# Spata13 Spermatogenesis associated 13 in Rattus norvegicus

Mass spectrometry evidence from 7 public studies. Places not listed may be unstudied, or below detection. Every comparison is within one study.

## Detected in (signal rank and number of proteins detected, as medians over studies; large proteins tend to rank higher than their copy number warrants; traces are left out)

- spinal cord	rank 3900 of 7100 (1 study)
- primitive heart tube	rank 4600 of 7100 (1 study)
- frontal cortex	rank 4700 of 6700 (1 study)
- hippocampus	rank 5100 of 7700 (2 studies, 3900 to 6300)

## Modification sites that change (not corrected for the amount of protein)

- S240 phosphorylation (D3ZWB4): kidney of Wistar rats; cyclosporine A (3 days) vs saline vehicle: 1.7× higher (n=4)
- S240 phosphorylation (D3ZWB4): differentiated rat L6 myotubes; aripiprazole vs untreated: 1.7× higher (n=4)